## Heart metabolites in young adult male mice 18 h after LPS versus sham

Young adult (10-week-old) male C57BL/6J mice were injected intraperitoneally with 3 mg/kg bacterial lipopolysaccharide (LPS) to induce endotoxemia and cardiac dysfunction. Controls received PBS. Hearts were taken 18 hours later, and polar metabolites were measured by targeted HILIC LC-MS/MS in negative ion mode.

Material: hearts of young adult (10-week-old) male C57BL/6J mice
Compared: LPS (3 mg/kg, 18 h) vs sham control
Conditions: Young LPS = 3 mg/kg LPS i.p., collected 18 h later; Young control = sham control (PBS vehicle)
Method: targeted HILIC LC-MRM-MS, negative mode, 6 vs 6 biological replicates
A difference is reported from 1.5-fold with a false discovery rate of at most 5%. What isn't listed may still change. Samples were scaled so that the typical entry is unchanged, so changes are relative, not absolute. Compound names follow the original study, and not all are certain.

Of 76 compounds compared, 16 were higher and 10 lower in “Young LPS” than in “Young control”.

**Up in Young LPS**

| Molecule | Factor | Same direction in |
| --- | --- | --- |
| N-Acetylglycine | 4.4× | 6/6 |
| Pseudouridine | 3.8× | 6/6 |
| Hexose phosphate | 3.6× | 6/6 |
| Isobutyrylglycine | 3.5× | 6/6 |
| Glucose 6-phosphate | 3.3× | 6/6 |
| 2-Hydroxyisobutyric acid or 2-Hydroxybutyric acid | 3.1× | 6/6 |
| 3-Hydroxybutyric acid | 2.9× | 6/6 |
| Isovalerylglycine | 2.9× | 6/6 |
| Allantoin | 2.5× | 6/6 |
| N-Carbamoyl-beta-alanine | 2.3× | 6/6 |
| 2-Aminoadipic acid | 2.1× | 6/6 |
| Uracil | 1.9× | 6/6 |
| 3-Hydroxyisovaleric acid | 1.8× | 6/6 |
| Glucosamine 6-phosphate | 1.8× | 6/6 |
| Sedoheptulose 7-phosphate | 1.7× | 6/6 |

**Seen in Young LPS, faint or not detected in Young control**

| Compound | Replicates detected |
| --- | --- |
| Itaconic acid | 6/6 |

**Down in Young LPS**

| Compound | Factor | Same direction in |
| --- | --- | --- |
| UDP-Glucose | 9.9× | 6/6 |
| Adenine | 6× | 6/6 |
| Pantothenic acid | 2.6× | 6/6 |
| Hypoxanthine | 1.9× | 6/6 |
| Glutathione disulfide | 1.8× | 6/6 |
| Arabitol or Xylitol | 1.8× | 6/6 |
| Orotic acid | 1.7× | 6/6 |
| AMP | 1.7× | 6/6 |
| 4-Oxobutanoic acid or Acetoacetic acid or Isovaleric acid | 1.6× | 5/6 |
| gamma-Aminobutyric acid | 1.5× | 6/6 |

Itaconic acid, the product of the inflammation-induced enzyme ACOD1, is detected only in LPS-treated hearts. Glucose 6-phosphate, hexose phosphate and sedoheptulose 7-phosphate rise while UDP-glucose falls about tenfold, which points to altered glucose handling that may include reduced flux toward glycogen. Several acylglycines and the ketone body 3-hydroxybutyrate also increase.